== Creatine kinase B-type (CKB) in Bos taurus ==

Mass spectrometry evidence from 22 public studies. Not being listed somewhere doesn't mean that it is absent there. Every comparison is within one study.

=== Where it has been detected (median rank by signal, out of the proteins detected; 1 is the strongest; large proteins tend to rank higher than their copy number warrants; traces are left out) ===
* arcuate nucleus  no. 18 of 4300 (1 study)
* cerebral cortex  no. 16 of 1200 (1 study)
* vitreous humor  no. 24 of 1200 (1 study)
* blastocyst  no. 66 of 2200 (2 studies, 23 to 110)
* rumen epithelium  no. 87 of 3000 (1 study)
* kidney  no. 160 of 5200 (1 study)
* foodcrust  no. 47 of 230 (1 study)
* submandibular gland  no. 190 of 3100 (1 study)
* anterior pituitary  no. 310 of 3800 (1 study)
* rumen wall  no. 220 of 560 (1 study)
* embryo  no. 420 of 1700 (1 study)
* liver  no. 310 of 720 (1 study)
* endometrial epithelial cells  no. 490 of 1700 (1 study)
* testis  no. 1200 of 4400 (1 study)
* corpus luteum  no. 1000 of 1700 (1 study)
* 4-6 cell embryo  no. 980 of 1600 (1 study)

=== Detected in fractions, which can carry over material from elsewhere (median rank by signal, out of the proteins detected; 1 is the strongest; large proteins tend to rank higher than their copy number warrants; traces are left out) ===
* rod outer segments, membranes  no. 25 of 2900 (1 study)
* retinal rod outer segment discs, soluble fraction  no. 14 of 140 (1 study)
* retinal rod outer segment discs, membranes  no. 39 of 380 (1 study)
* vitreous humor, extracellular vesicles  no. 75 of 970 (1 study)
* seminal plasma, extracellular vesicles  no. 190 of 1800 (1 study)
* uterine fluid, extracellular vesicles  no. 240 of 2100 (1 study)
* bone, guanidine HCl extract  no. 180 of 620 (1 study)
* oviduct, decellularized extracellular matrix  no. 490 of 2500 (1 study)

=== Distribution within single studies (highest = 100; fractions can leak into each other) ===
* blastocyst 100, 4-6 cell embryo 10, 8-12 cell embryo 6
* oviduct decellularized extracellular matrix 100, ovarian medulla decellularized extracellular matrix 47, endometrium decellularized extracellular matrix 24

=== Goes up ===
* corpus luteum of German Fleckvieh dairy cows | estrous cycle day >18 vs day 13-17 (regression) | 15× (n=8)
* pools of 4 in vivo-developed embryos from Holstein donor cows | blastocyst vs 8-12 cell stage | 20× (n=4)
* small extracellular vesicles isolated by ultracentrifugation from foetal bovine serum | heat inactivation after EV depletion vs no heat inactivation | 2.8× (n=3)
* small extracellular vesicles isolated by ultracentrifugation from foetal bovine serum | heat inactivation after EV depletion vs heat inactivation before EV depletion | 1.9× (n=3)

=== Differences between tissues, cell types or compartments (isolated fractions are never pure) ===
* Bos taurus decellularized extracellular matrix | endometrium vs oviduct | 4.1× lower (n=10)
* Bos taurus decellularized extracellular matrix | ovarian cortex vs ovarian medulla | 2.5× lower (n=10)